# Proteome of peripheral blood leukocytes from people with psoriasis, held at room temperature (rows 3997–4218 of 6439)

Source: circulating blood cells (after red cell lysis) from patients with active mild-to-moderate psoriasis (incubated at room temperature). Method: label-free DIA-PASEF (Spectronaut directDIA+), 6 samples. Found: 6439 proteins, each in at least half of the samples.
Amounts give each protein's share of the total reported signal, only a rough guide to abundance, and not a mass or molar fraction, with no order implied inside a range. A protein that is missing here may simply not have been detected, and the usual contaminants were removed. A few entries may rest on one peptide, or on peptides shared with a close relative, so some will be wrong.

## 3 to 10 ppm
AAAS (Aladin); AAGAB (Alpha- and gamma-adaptin-binding protein p34); ABCB7 (Iron-sulfur clusters transporter ABCB7, mitochondrial); ABHD17A (Alpha/beta hydrolase domain-containing protein 17A); ABHD17B (Alpha/beta hydrolase domain-containing protein 17B); ACOT8 (Acyl-coenzyme A thioesterase 8); ACY1 (Aminoacylase-1); ADAM19 (Disintegrin and metalloproteinase domain-containing protein 19); AGO3 (Protein argonaute-3); AGPAT3 (1-acyl-sn-glycerol-3-phosphate acyltransferase gamma); AGPAT5 (1-acyl-sn-glycerol-3-phosphate acyltransferase epsilon); AHCTF1 (Protein ELYS); AKAP17A (A-kinase anchor protein 17A); AOC1 (Diamine oxidase [copper-containing]); APOO (MICOS complex subunit MIC26); ARFGAP3 (ADP-ribosylation factor GTPase-activating protein 3); ASMTL (Probable bifunctional dTTP/UTP pyrophosphatase/methyltransferase protein); ASPSCR1 (Tether containing UBX domain for GLUT4); ATG4B (Cysteine protease ATG4B); ATP2C1 (Calcium-transporting ATPase type 2C member 1); BAK1 (Bcl-2 homologous antagonist/killer); BCAT1 (Branched-chain-amino-acid aminotransferase, cytosolic); BET1 (BET1 homolog); BIN3 (Bridging integrator 3); BRD3 (Bromodomain-containing protein 3); C2CD5 (C2 domain-containing protein 5).
CALCOCO2 (Calcium-binding and coiled-coil domain-containing protein 2); CARD19 (Caspase recruitment domain-containing protein 19); CASP9 (Caspase-9); CCDC43 (Coiled-coil domain-containing protein 43); CCDC9 (Coiled-coil domain-containing protein 9); CCPG1 (Cell cycle progression protein 1); CD81 (CD81 antigen); CENPB (Major centromere autoantigen B); CHD1L (Chromodomain-helicase-DNA-binding protein 1-like); CHLSN (Protein cholesin); CHMP1A (Charged multivesicular body protein 1a); CHORDC1 (Cysteine and histidine-rich domain-containing protein 1); CNIH4 (Protein cornichon homolog 4); CNTRL (Centriolin); COA6 (Cytochrome c oxidase assembly factor 6 homolog); COG5 (Conserved oligomeric Golgi complex subunit 5); COG7 (Conserved oligomeric Golgi complex subunit 7); COQ9 (Ubiquinone biosynthesis protein COQ9, mitochondrial); COX15 (Heme A synthase COX15); CREG1 (Protein CREG1); CRTAP (Cartilage-associated protein); CXCL6 (C-X-C motif chemokine 6); DBN1 (Drebrin); DCTN5 (Dynactin subunit 5); DENND4A (C-myc promoter-binding protein); DNAJB2 (DnaJ homolog subfamily B member 2).
DNAJC1 (DnaJ homolog subfamily C member 1); DNAJC2 (DnaJ homolog subfamily C member 2); E2F4 (Transcription factor E2F4); EBNA1BP2 (Probable rRNA-processing protein EBP2); ECI2 (Enoyl-CoA delta isomerase 2); EIF2B2 (Translation initiation factor eIF2B subunit beta); EIF4E2 (Eukaryotic translation initiation factor 4E type 2); ERGIC2 (Endoplasmic reticulum-Golgi intermediate compartment protein 2); EVI2B (Protein EVI2B); F8A1 (40-kDa huntingtin-associated protein); FAM169A (Soluble lamin-associated protein of 75 kDa); FAM177A1 (Protein FAM177A1); FAM241A (Uncharacterized protein FAM241A); FAM3C (Protein FAM3C); FAM91A1 (Protein FAM91A1); FAM98A (Protein FAM98A); FBXO3 (F-box only protein 3); FCGR1A (High affinity immunoglobulin gamma Fc receptor I); FCGR2A (Low affinity immunoglobulin gamma Fc region receptor II-a); FIBP (Acidic fibroblast growth factor intracellular-binding protein); GALNT7 (N-acetylgalactosaminyltransferase 7); GDAP1 (Ganglioside induced differentiation associated protein 1); GID8 (Glucose-induced degradation protein 8 homolog); GLMN (Glomulin); GOLT1B (Vesicle transport protein GOT1B); GOSR1 (Golgi SNAP receptor complex member 1).
GTF2A1 (Transcription initiation factor IIA subunit 1); GTF3C4 (General transcription factor 3C polypeptide 4); GTPBP2 (GTP-binding protein 2); GTPBP4 (GTP-binding protein 4); HAAO (3-hydroxyanthranilate 3,4-dioxygenase); HAUS7 (HAUS augmin-like complex subunit 7); HDHD5 (Haloacid dehalogenase-like hydrolase domain-containing 5); HINT1 (Adenosine 5'-monophosphoramidase HINT1); HMGN5 (High mobility group nucleosome binding domain 5); HRAS (GTPase HRas); IGF2BP2 (Insulin-like growth factor 2 mRNA-binding protein 2); IGLV1-47 (Immunoglobulin lambda variable 1-47); IKBIP (Inhibitor of nuclear factor kappa-B kinase-interacting protein); IL1RAP (Interleukin-1 receptor accessory protein); ING1 (Inhibitor of growth protein 1); ING4 (Inhibitor of growth protein 4); INTS11 (Integrator complex subunit 11); INTS9 (Integrator complex subunit 9); IRAK4 (Interleukin-1 receptor-associated kinase 4); IRF2 (Interferon regulatory factor 2); ISCU (Iron-sulfur cluster assembly enzyme ISCU); ITGA2 (Integrin alpha-2); JMJD6 (Bifunctional arginine demethylase and lysyl-hydroxylase JMJD6); KATNA1 (Katanin p60 ATPase-containing subunit A1); KDM2A (Lysine-specific demethylase 2A); KDM3B (Lysine-specific demethylase 3B).
KDSR (3-ketodihydrosphingosine reductase); KPNA4 (Importin subunit alpha-3); KYNU (Kynureninase); LAMA4 (Laminin subunit alpha-4); LEMD3 (Inner nuclear membrane protein Man1); LIMA1 (LIM domain and actin-binding protein 1); LIN7A (Protein lin-7 homolog A); LPIN2 (Phosphatidate phosphatase LPIN2); LRMDA (Leucine-rich melanocyte differentiation-associated protein); LTN1 (E3 ubiquitin-protein ligase listerin); MAGOH (Protein mago nashi homolog); MALT1 (Mucosa-associated lymphoid tissue lymphoma translocation protein 1); MAP3K7 (Mitogen-activated protein kinase kinase kinase 7); MAPK8IP3 (C-Jun-amino-terminal kinase-interacting protein 3); MBLAC2 (Acyl-coenzyme A thioesterase MBLAC2); MED4 (Mediator of RNA polymerase II transcription subunit 4); MEPCE (7SK snRNA methylphosphate capping enzyme); MIA (Melanoma-derived growth regulatory protein); MICALL1 (MICAL-like protein 1); MICU2 (Calcium uptake protein 2, mitochondrial); MLYCD (Malonyl-CoA decarboxylase, mitochondrial); MRPL21 (Large ribosomal subunit protein bL21m); MRPL50 (Large ribosomal subunit protein mL50); MRPS18B (Small ribosomal subunit protein mS40); MTCH1 (Mitochondrial carrier homolog 1); MTIF2 (Translation initiation factor IF-2, mitochondrial).
MTMR10 (Myotubularin-related protein 10); MTMR9 (Myotubularin-related protein 9); MTX1 (Metaxin-1); NABP1 (SOSS complex subunit B2); NCOA6 (Nuclear receptor coactivator 6); NDUFAF2 (NADH dehydrogenase [ubiquinone] 1 alpha subcomplex assembly factor 2); NDUFB11 (NADH dehydrogenase [ubiquinone] 1 beta subcomplex subunit 11, mitochondrial); NELFA (Negative elongation factor A); NHEJ1 (Non-homologous end-joining factor 1); NKAP (NF-kappa-B-activating protein); NLN (Neurolysin, mitochondrial); NOSIP (Nitric oxide synthase-interacting protein); NSMCE3 (Non-structural maintenance of chromosomes element 3 homolog); NUB1 (NEDD8 ultimate buster 1); OS9 (Protein OS-9); PAXBP1 (PAX3- and PAX7-binding protein 1); PCID2 (PCI domain-containing protein 2); PDCD11 (Protein RRP5 homolog); PDE3A (cGMP-inhibited 3',5'-cyclic phosphodiesterase 3A); PI4K2A (Phosphatidylinositol 4-kinase type 2-alpha); PIGBOS1 (Protein PIGBOS1); PKN2 (Serine/threonine-protein kinase N2); PLXDC2 (Plexin domain-containing protein 2); POGLUT1 (Protein O-glucosyltransferase 1); POGLUT3 (Protein O-glucosyltransferase 3); POP1 (Ribonucleases P/MRP protein subunit POP1).
PPIL3 (Peptidyl-prolyl cis-trans isomerase-like 3); PPP2R2D (Serine/threonine-protein phosphatase 2A 55 kDa regulatory subunit B delta isoform); PPP3CC (Serine/threonine-protein phosphatase 2B catalytic subunit gamma isoform); PTAFR (Platelet-activating factor receptor); PTPN9 (Tyrosine-protein phosphatase non-receptor type 9); PUS1 (Pseudouridylate synthase 1 homolog); PYHIN1 (Pyrin and HIN domain-containing protein 1); RABEPK (Rab9 effector protein with kelch motifs); RABGAP1 (Rab GTPase-activating protein 1); RABGGTB (Geranylgeranyl transferase type-2 subunit beta); RAD51C (RAD51 paralog C); RBM24/RBM38 (RNA-binding protein 24); RBSN (Rabenosyn-5); RCN1 (Reticulocalbin-1); RELCH (RAB11-binding protein RELCH); RIPK2 (Receptor-interacting serine/threonine-protein kinase 2); RPE (Ribulose-phosphate 3-epimerase); RRAS (Ras-related protein R-Ras); RRP12 (RRP12-like protein); RUNX3 (Runt-related transcription factor 3); SCAF11 (Protein SCAF11); SELENOT (Thioredoxin reductase-like selenoprotein T); SEMA4B (Semaphorin-4B); SERPINB6 (Serpin B6); SERPINH1 (Serpin H1); SIGMAR1 (Sigma non-opioid intracellular receptor 1).
SIK3 (Serine/threonine-protein kinase SIK3); SLC30A1 (Proton-coupled zinc antiporter SLC30A1); SLC35A5 (UDP-sugar transporter protein SLC35A5); SMPD3 (Sphingomyelin phosphodiesterase 3); SMPD4 (Sphingomyelin phosphodiesterase 4); SPAG7 (Sperm-associated antigen 7); SUDS3 (Sin3 histone deacetylase corepressor complex component SDS3); SURF1 (Surfeit locus protein 1); SZRD1 (SUZ RNA-binding domain-containing); TAF4 (Transcription initiation factor TFIID subunit 4); TAF5 (Transcription initiation factor TFIID subunit 5); TBCEL (Tubulin-specific chaperone cofactor E-like protein); TECPR1 (Tectonin beta-propeller repeat-containing protein 1); THEMIS (Protein THEMIS); THTPA (Thiamine-triphosphatase); TLR1 (Toll-like receptor 1); TM6SF1 (Transmembrane 6 superfamily member 1); TMCC3 (Transmembrane and coiled-coil domain protein 3); TMED3 (Transmembrane emp24 domain-containing protein 3); TMEM254 (Transmembrane protein 254); TMEM50B (Transmembrane protein 50B); TRAF1 (TNF receptor-associated factor 1); TRAF6 (TNF receptor-associated factor 6); TRANK1 (TPR and ankyrin repeat-containing protein 1); TSR1 (Pre-rRNA-processing protein TSR1 homolog); TUBGCP4 (Gamma-tubulin complex component 4).
TXNL4A (Thioredoxin-like protein 4A); UBXN4 (UBX domain-containing protein 4); UIMC1 (BRCA1-A complex subunit RAP80); UPF3B (Regulator of nonsense transcripts 3B); VAMP5 (Vesicle-associated membrane protein 5); WAPL (Wings apart-like protein homolog); WASHC3 (WASH complex subunit 3); WDR47 (WD repeat-containing protein 47); WWP1 (NEDD4-like E3 ubiquitin-protein ligase WWP1); XPC (DNA repair protein complementing XP-C cells); ZBP1 (Z-DNA-binding protein 1); ZBTB7B (Zinc finger and BTB domain-containing protein 7B); ZC3HC1 (Zinc finger C3HC-type protein 1); ZNF148 (Zinc finger protein 148).